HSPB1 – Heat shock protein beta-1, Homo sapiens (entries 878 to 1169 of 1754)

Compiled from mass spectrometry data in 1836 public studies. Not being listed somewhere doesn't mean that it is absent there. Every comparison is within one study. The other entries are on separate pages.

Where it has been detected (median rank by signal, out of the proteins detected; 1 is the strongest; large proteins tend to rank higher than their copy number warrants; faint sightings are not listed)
- OCI-Ly1 cells | #2100 of 7900 (1 study)
- hepatocyte-like cells | #1400 of 3300 (1 study)
- cortical neurons | #1100 of 2200 (1 study)
- EOL-1 cells | #1900 of 5900 (1 study)
- iPSC-derived neural stem cells (Homo sapiens with Zika virus) | #960 of 1500 (1 study)
- iPSC-derived neural cells | #2300 of 8300 (1 study)
- LM2 cells | #2200 of 7400 (1 study)
- KM12 cells | #1900 of 5500 (2 studies, 1700 to 2100)
- neural stem cells | #2400 of 8400 (2 studies, 1300 to 3400)
- white blood cells | #1200 of 2100 (2 studies, 240 to 2100)
- iPSC-derived neuronal cells | #2300 of 7600 (1 study)
- pancreatic β-like cell spheroids | #1300 of 2400 (1 study)
- blood neutrophils | #1500 of 3100 (3 studies, 450 to 2700)
- C3A cells | #1600 of 3400 (1 study)
- monocytes | #1500 of 3000 (3 studies, 580 to 1600)
- EGI-1 cells | #2000 of 5800 (1 study)
- 293T cells | #2000 of 5400 (2 studies, 1900 to 2100)
- KG-1 cells | #2100 of 6000 (1 study)
- municipal wastewater influent (microbial community with Homo sapiens) | #2600 of 9000 (1 study)
- CD4+CCR6+ T cells | #2000 of 5000 (1 study)
- induced regulatory T cells | #1700 of 3500 (1 study)
- WaGa cells (Homo sapiens with Merkel cell polyomavirus) | #1800 of 4200 (1 study)
- B-ALL cells | #1200 of 1800 (1 study)
- CD4+ T cells | #2100 of 5200 (4 studies, 1000 to 3000)
- iPSC-derived microglia | #2000 of 4800 (4 studies, 67 to 4000)
- A673 cells | #2300 of 5900 (2 studies, 470 to 4100)
- HSB-2 cells | #1800 of 3300 (1 study)
- monocytes (Homo sapiens with Zika virus) | #1700 of 2800 (1 study)
- HEL92.1.7 cells | #2500 of 5800 (1 study)
- lymphoma cell lines | #3100 of 9100 (1 study)
- JJN-3 cells | #3100 of 8400 (1 study)
- low-grade serous ovarian cancer cells | #2000 of 3400 (1 study)
- hepatic progenitor cells | #2000 of 3400 (1 study)
- Expi293F cells | #2100 of 3400 (1 study)
- jejunal enteroids | #3000 of 6700 (1 study)
- KG-1a cells | #2900 of 6000 (1 study)
- T cells | #2500 of 4000 (3 studies, 730 to 2700)
- RC-K8 cells | #3700 of 7800 (1 study)
- EBC-1 cells | #3600 of 7100 (1 study)
- enteroids | #3500 of 6300 (1 study)
- T-REx-293 cells | #4500 of 8900 (1 study)
- memory T cells | #3800 of 5500 (1 study)
- SaOS-2 cells | #4300 of 7000 (1 study)

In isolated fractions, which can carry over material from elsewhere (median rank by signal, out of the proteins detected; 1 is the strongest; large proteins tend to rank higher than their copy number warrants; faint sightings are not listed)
- SHEP21N cells, membranes | #5 of 3200 (1 study)
- P493-6 cells, membranes | #7 of 2700 (1 study)
- T47D cells, mitochondria | #9 of 2100 (1 study)
- IMR-90 cells, soluble fraction | #24 of 7100 (1 study)
- foreskin fibroblasts, cytoplasm | #28 of 5900 (1 study)
- liver, RIPA-insoluble fraction | #19 of 1600 (1 study)
- seminal plasma, extracellular vesicles | #23 of 2200 (1 study)
- cerebral cortex, microvessels | #39 of 6100 (1 study)
- 3D airway model, culture medium | #4 of 61 (1 study)
- T-47D cells, extracellular vesicles | #14 of 690 (1 study)
- MIA PaCa-2 cells, soluble fraction | #29 of 2000 (1 study)
- MCF7 cells, cytosol | #19 of 810 (1 study)
- MDA-MB-231 cells, membranes | #45 of 4300 (1 study)
- cancer-associated myofibroblasts, culture medium | #23 of 1000 (1 study)
- MCF7 cells, extracellular vesicles | #34 of 2000 (5 studies, 6 to 110)
- aorta, anion exchange late peak | #27 of 1200 (1 study)
- RL95-2 cells, extracellular vesicles | #31 of 1400 (1 study)
- fibroblasts, cytosol | #64 of 6100 (1 study)
- myotubes, culture medium | #41 of 2500 (1 study)
- aorta, anion exchange early peak | #29 of 1200 (1 study)
- MDA-MB-231 cells, cytosol | #55 of 4200 (1 study)
- IMR-90 cells, insoluble fraction | #73 of 7300 (1 study)
- 16HBE14o- cells, extracellular vesicles | #25 of 830 (1 study)
- breast cancer cell lines, culture medium | #34 of 1500 (1 study)
- BEL-1 cells, cell surface | #43 of 2300 (1 study)
- fetal cortex cerebroids, soluble ECM fraction | #48 of 2800 (1 study)
- fibroblasts, cytosol (Homo sapiens with Murine respirovirus) | #70 of 5900 (1 study)
- aorta, whole extract | #32 of 1200 (1 study)
- coronary artery endothelial cells, nucleus | #33 of 1200 (1 study)
- SH-SY5Y cells, extracellular neuromelanin-like granules | #42 of 1900 (1 study)
- nasal epithelial cells, mucus | #62 of 4000 (1 study)
- engineered vascular tissue, soluble extract | #90 of 8100 (1 study)
- naive pluripotent stem cells, chromatin | #79 of 5600 (1 study)
- aorta, heparin cation exchange peak | #47 of 1900 (1 study)
- kidney tubulointerstitium, extracellular matrix-enriched fraction | #45 of 1500 (1 study)
- U2OS cells, mitochondria-enriched membranes | #72 of 3900 (1 study)
- BLaER1 cells, chromatin | #82 of 4800 (1 study)
- MCF-12F cells, mitochondria | #56 of 2100 (1 study)
- U2OS cells, SDS-insoluble fraction | #40 of 1000 (1 study)
- AC16 cells, extracellular vesicles | #57 of 2000 (1 study)
- MCF7 cells, membrane and organelle fraction | #56 of 1800 (1 study)
- BV-173 cells, cell surface | #67 of 2500 (1 study)
- BJ fibroblasts, protein aggregates | #52 of 1500 (1 study)
- engineered vascular tissue, ECM-enriched extract (guanidine) | #120 of 7800 (1 study)
- pancreatic stellate cells, culture medium | #64 of 2100 (1 study)
- BxPC-3 cells, culture medium | #72 of 2600 (1 study)
- 16HBE14o- cells, microvesicles | #88 of 3800 (1 study)
- iPSC-derived motor neurons, synaptosomes | #84 of 3300 (1 study)
- HCT116 cells, cytoplasm | #80 of 3000 (2 studies, 32 to 130)
- keratinocytes, culture medium | #55 of 1400 (2 studies, 52 to 58)
- breast adipose tissue, extracellular vesicles | #72 of 2300 (1 study)
- H1299 cells, extracellular vesicles | #39 of 640 (1 study)
- bronchial epithelial cells, mucus | #100 of 4000 (1 study)
- MCF7 cells, nucleus | #50 of 980 (1 study)
- Capan-2 cells, culture medium | #38 of 560 (1 study)
- L363 cells, cell surface | #88 of 3000 (1 study)
- stomach, ultrafiltrate fraction (<10 kDa) | #33 of 410 (1 study)
- MCF-7 cells, culture medium | #40 of 580 (1 study)
- iPSC-derived astrocytes, extracellular vesicles (Homo sapiens with JC polyomavirus) | #100 of 3600 (1 study)
- NLF cells, plasma membrane | #110 of 4300 (1 study)
- TOM-1 cells, cell surface | #81 of 2300 (1 study)
- NB-EBC1 cells, plasma membrane | #120 of 5000 (1 study)
- U2OS cells, mitochondrial membranes | #100 of 3600 (1 study)
- glomerulus, extracellular matrix-enriched fraction | #56 of 1100 (1 study)
- SK-N-AS cells, plasma membrane | #120 of 4400 (1 study)
- MDA-MB-231 cells, mitochondria | #84 of 2100 (1 study)
- breast, extracellular matrix | #44 of 540 (1 study)
- skin, amyloid fibril extract | #82 of 1900 (1 study)
- OMM2.5 cells, extracellular vesicles | #77 of 1600 (1 study)
- HCT116 cells, extracellular vesicles | #83 of 1800 (1 study)
- brain microvascular endothelial cells, extracellular vesicles | #76 of 1500 (3 studies, 53 to 260)
- SUP-B15 cells, cell surface | #97 of 2300 (1 study)
- appendix, lysosome-enriched fraction | #93 of 2100 (1 study)
- N/TERT keratinocytes, cell surface | #110 of 2800 (1 study)
- iPSC-derived astrocytes, extracellular vesicles | #120 of 3600 (1 study)
- brain microvessels, microvessels | #83 of 1600 (1 study)
- HCC4018 cells, culture medium | #81 of 1500 (1 study)
- K562 cells, lysosomal insoluble fraction | #130 of 3600 (1 study)
- breast fibroblasts, extracellular vesicles | #74 of 1100 (1 study)
- NBL-S cells, plasma membrane | #150 of 4800 (1 study)
- rhabdomyosarcoma cells, membranes | #150 of 4500 (1 study)
- MT-2 cells, culture medium (Homo sapiens with human T-lymphotropic virus 1) | #63 of 830 (1 study)
- colorectal cancer organoids, culture medium | #130 of 3700 (1 study)
- SH-SY5Y cells, plasma membrane | #150 of 4600 (1 study)
- ovary, extracellular matrix-enriched fraction | #33 of 220 (1 study)
- pancreatic cancer cell lines, cell surface | #140 of 3600 (1 study)
- LNCaP cells, extracellular vesicles | #140 of 3800 (1 study)
- HPDE6-C7 cells, cell-derived extracellular matrix | #56 of 570 (1 study)
- NCI-H358 tumoroids, extracellular matrix extract | #120 of 2500 (1 study)
- musculoskeletal amyloidoma, Congo red-positive regions | #38 of 260 (1 study)
- virions (Zaire ebolavirus with Homo sapiens) | #140 of 3300 (1 study)
- liver, low-speed pellet | #140 of 3600 (1 study)
- OVCAR-8 cells, cell surface | #87 of 1300 (1 study)
- fibroblasts, mitochondria-enriched membranes | #130 of 3100 (1 study)
- MCF10A cells, extracellular vesicles | #60 of 620 (3 studies, 38 to 82)
- endothelial cells, soluble fraction | #57 of 530 (1 study)
- myoblasts, membranes | #140 of 3000 (1 study)
- ASC52telo cells, extracellular vesicles | #150 of 3700 (1 study)
- fallopian tube, extracellular matrix-enriched fraction | #28 of 120 (1 study)
- virions (Human betaherpesvirus 5 with Homo sapiens) | #120 of 2300 (2 studies, 84 to 160)
- lung fibroblasts, extracellular matrix | #74 of 850 (1 study)
- umbilical vein endothelial cells, mitochondria | #140 of 2900 (1 study)
- vascular smooth muscle cells, extracellular vesicles | #120 of 2300 (2 studies, 110 to 130)
- NCI-H358 cells in decellularized lung scaffold, extracellular matrix extract (Homo sapiens with Rattus norvegicus) | #140 of 3000 (1 study)
- dermal fibroblasts, extracellular matrix | #98 of 1400 (1 study)
- dermal fibroblasts, culture medium | #100 of 1500 (2 studies, 58 to 150)
- spinal cord, synaptoneurosomes | #200 of 5500 (1 study)
- H1975 cells, culture medium | #82 of 920 (2 studies, 73 to 92)
- aortic valve, extracellular vesicles | #84 of 900 (1 study)
- HepaRG cells, culture medium | #72 of 640 (1 study)
- salivary pellicle, pellicle | #60 of 450 (1 study)
- MT-2 cells, extracellular vesicles (Homo sapiens with human T-lymphotropic virus 1) | #68 of 570 (1 study)
- DOK cells, migrasomes | #140 of 2300 (1 study)
- vascular smooth muscle cells, extracellular matrix | #63 of 480 (1 study)
- SEM cells, cell surface | #140 of 2400 (1 study)
- RPMI 8226 cells, cell surface | #160 of 2900 (2 studies)
- AMO-1 cells, cell surface | #150 of 2600 (3 studies, 97 to 260)
- placenta, extracellular matrix | #100 of 1100 (1 study)
- K562 cells, SMA-resistant membranes | #82 of 710 (1 study)
- lung, insoluble fraction | #120 of 1400 (1 study)
- skin, cellular extract | #120 of 1500 (1 study)
- placenta, culture medium | #70 of 490 (1 study)
- umbilical vein endothelial cells, culture medium | #35 of 120 (1 study)
- A549 cells, cytosol | #46 of 210 (1 study)
- HD-MB03 cells, nucleus | #150 of 2200 (1 study)
- H1299 cells, nuclear inclusions | #180 of 3300 (1 study)
- HCT116 cells, membranes | #180 of 3100 (2 studies, 120 to 240)
- BxPC-3 cells, extracellular vesicles | #200 of 3600 (2 studies, 190 to 200)
- MRC-5 cells, membranes | #140 of 1800 (2 studies)
- trophectoderm stem cells, extracellular vesicles | #160 of 2300 (1 study)
- 16HBE14o- cells, microvesicles (Homo sapiens with Mycobacteroides abscessus) | #220 of 4500 (1 study)
- aortic valve, core matrisome extract | #89 of 740 (1 study)
- U937 cells, culture medium | #150 of 2100 (1 study)
- SK-N-BE(2)-C cells, plasma membrane | #240 of 4900 (1 study)
- MHCCLM3 cells, extracellular vesicles | #130 of 1500 (1 study)
- ARH-77 cells, cell surface | #170 of 2500 (1 study)
- HUVEC, culture medium | #190 of 3100 (1 study)
- carotid atherosclerotic plaque, extracellular vesicles | #110 of 980 (2 studies, 83 to 130)
- brain microvascular endothelial cells, culture medium | #140 of 1700 (1 study)
- glomerulus, cellular fraction | #170 of 2300 (1 study)
- HCT116 cells, mitochondria | #180 of 2700 (1 study)
- H522 cells, culture medium | #120 of 1300 (1 study)
- THP-1 cells, culture medium | #160 of 2000 (1 study)
- Jurkat cells, SMA-resistant membranes | #140 of 1500 (1 study)
- amniotic fluid, extracellular vesicles | #210 of 3400 (3 studies, 190 to 640)
- K562 cells, NP-40-soluble fraction | #270 of 5400 (1 study)
- LAPC-4 cells, extracellular vesicles | #280 of 5600 (1 study)
- MIA PaCa-2 cells, membranes | #180 of 2300 (1 study)
- THP-1 macrophages, culture medium | #130 of 1200 (3 studies, 71 to 220)
- Huh7 cells, polysomes | #120 of 1100 (1 study)
- lung, soluble fraction | #180 of 2300 (1 study)
- stem cells from human exfoliated deciduous teeth, culture medium | #180 of 2100 (1 study)
- MIA PaCa-2 cells, culture medium | #190 of 2500 (3 studies, 120 to 360)
- lens, urea-insoluble fraction | #78 of 400 (1 study)
- retinal pigment epithelium, mitochondria-enriched fraction | #250 of 4100 (1 study)
- HUVEC, extracellular matrix deposit | #160 of 1700 (1 study)
- KU812 cells, RNA-binding proteome | #150 of 1400 (1 study)
- glioblastoma cells, culture medium | #200 of 2300 (2 studies, 120 to 280)
- U2OS cells, microtubule-enriched residue | #220 of 2800 (1 study)
- HCC4011 cells, culture medium | #120 of 850 (1 study)
- H1703 cells, culture medium | #140 of 1100 (1 study)
- endothelial cell-pericyte junctions, cell-cell junctions | #100 of 630 (1 study)
- SiHa cells, cytoplasm | #190 of 2200 (1 study)
- U2OS cells, nucleus | #200 of 2300 (2 studies, 100 to 300)
- iPSC-derived astrocytes, culture medium | #240 of 3100 (1 study)
- HCA2 fibroblasts, cytosol | #73 of 300 (1 study)
- NALM-6 cells, SMA-resistant membranes | #100 of 580 (1 study)
- pancreatic stellate cells, cell surface | #180 of 1800 (1 study)
- hippocampus, extracellular matrix | #96 of 500 (1 study)
- MDA-MB-231 cells, nucleus | #290 of 4600 (1 study)
- platelets, secretome | #190 of 1900 (1 study)
- OE21 cells, culture medium | #150 of 1200 (1 study)
- umbilical vein endothelial cells, mitochondria (Homo sapiens with Acinetobacter baumannii) | #220 of 2600 (1 study)
- omentum, extracellular matrix | #120 of 730 (1 study)
- 3D bone model, culture medium | #210 of 2300 (1 study)
- liver, mitochondria | #98 of 480 (1 study)
- H3255 cells, culture medium | #130 of 840 (1 study)
- HCT116 cells, culture medium | #220 of 2400 (2 studies, 110 to 330)
- kidney tubulointerstitium, cellular fraction | #200 of 2000 (1 study)
- skin, soluble ECM extract | #120 of 700 (1 study)
- keratinocytes, integrin adhesion complexes | #170 of 1500 (1 study)
- HaCaT cells, culture medium | #160 of 1200 (2 studies, 77 to 240)
- caudate nucleus, extracellular vesicles | #130 of 840 (1 study)
- HNSCC cell lines, culture medium | #250 of 3000 (1 study)
- spinal cord, insoluble fraction | #120 of 690 (1 study)
- glioma cells, extracellular vesicles | #140 of 980 (1 study)
- A549 cells, culture medium | #250 of 2900 (2 studies, 190 to 310)
- platelets, extracellular vesicles | #110 of 570 (2 studies, 78 to 140)
- Kelly cells, plasma membrane | #270 of 3400 (1 study)
- liver, RIPA-soluble fraction | #220 of 2200 (1 study)
- MHCC97L cells, extracellular vesicles | #180 of 1500 (1 study)
- fetal cortex cerebroids, cellular CHAPS-soluble fraction | #250 of 2700 (1 study)
- stomach, ultrafiltrate below 10 kDa | #200 of 1700 (1 study)
- cancer-associated fibroblasts, culture medium | #320 of 4100 (1 study)
- atherosclerotic plaque, culture medium | #110 of 470 (1 study)
- MHCC97L cells, culture medium | #160 of 1100 (1 study)
- brain white matter, myelin | #340 of 4600 (1 study)
- liver, microsomes | #310 of 3800 (1 study)
- bone marrow mesenchymal stem cells, culture medium | #140 of 760 (2 studies, 100 to 180)
- prefrontal cortex, extracellular vesicles | #150 of 820 (1 study)
- cerebellum, extracellular matrix | #100 of 390 (1 study)
- salivary pellicle, 3-min pellicle | #98 of 350 (1 study)
- MOLM-14 cells, extracellular vesicles | #280 of 2800 (1 study)
- RS4;11 cells, cell surface | #270 of 2600 (1 study)
- SW480 cells, culture medium | #320 of 3700 (2 studies, 210 to 430)
- iPSC-derived cardiomyocytes, culture medium | #210 of 1500 (1 study)
- pancreatic cancer cell lines, culture medium | #290 of 2900 (2 studies, 190 to 400)
- trophectoderm stem cells, cell surface | #170 of 1000 (1 study)
- brain, extracellular matrix | #190 of 1200 (1 study)
- RPE1 cells, DNA-protein cross-links | #260 of 2200 (1 study)
- adipocytes, culture medium | #220 of 1600 (1 study)
- HT-29 cells, extracellular vesicles | #270 of 2300 (1 study)
- HCT116 cells, nucleus | #330 of 3500 (3 studies, 180 to 850)
- HIPEC cells, extracellular vesicles (Homo sapiens with Human betaherpesvirus 5) | #270 of 2300 (1 study)
- blood plasma, extracellular vesicles | #250 of 2000 (4 studies, 120 to 390)
- frontal cortex, sarkosyl-insoluble fraction | #220 of 1400 (2 studies, 210 to 220)
- SW1573 cells, culture medium | #180 of 970 (1 study)
- endothelial cells, extracellular vesicles | #200 of 1100 (1 study)
- 786-O cells, extracellular vesicles | #160 of 690 (1 study)
- LS1034 cells, culture medium | #450 of 5700 (1 study)
- hippocampus, RIPA buffer extract | #380 of 4200 (1 study)
- lung scaffold, decellularized extracellular matrix | #130 of 480 (1 study)
- hippocampus, extracellular vesicles | #180 of 870 (1 study)
- urine, extracellular vesicles | #190 of 1000 (12 studies, middle half 160 to 220)
- cerebral cortex, insoluble fraction | #210 of 1200 (1 study)
- lung cancer cell lines, culture medium | #400 of 4100 (1 study)
- MDA-MB-231 cells, extracellular vesicles | #280 of 2000 (4 studies, 120 to 500)
- BEAS-2B cells, cytoplasm | #380 of 3800 (1 study)
- H1650 cells, culture medium | #170 of 730 (1 study)
- iPSC-derived cardiac fibroblast matrix, decellularized extracellular matrix | #470 of 5700 (1 study)
- IMR-5 cells, plasma membrane | #420 of 4500 (1 study)
- mesenchymal stromal cells, extracellular vesicles | #290 of 2200 (1 study)
- dental pulp stem cells, culture medium | #300 of 2300 (1 study)
- kidney machine perfusate, depleted of abundant proteins | #160 of 600 (1 study)
- Huh7 cells, culture medium | #240 of 1400 (1 study)
- SUIT-2 cells, culture medium | #290 of 1900 (1 study)
- H69AR cells, membranes | #190 of 830 (1 study)
- HCT116 cells, nucleoli | #210 of 970 (1 study)
- endometrial tumor, extracellular vesicles | #200 of 900 (1 study)
- skin fibroblasts, extracellular vesicles | #150 of 520 (1 study)
- pancreatic ductal adenocarcinoma cells, secretome | #380 of 3100 (1 study)
- colorectal cancer cell lines, culture medium | #440 of 4100 (1 study)
- retina, lysis buffer extract | #460 of 4400 (1 study)
- A431 cells, culture medium | #230 of 1100 (1 study)
- HIPEC cells, extracellular vesicles | #330 of 2200 (1 study)
- bone marrow, extracellular vesicles | #220 of 950 (1 study)
- PANC-1 cells, culture medium | #280 of 1600 (1 study)
- ascites, extracellular vesicles | #280 of 1600 (2 studies, 200 to 360)
- placental mesenchymal stromal cells, extracellular vesicles | #210 of 880 (1 study)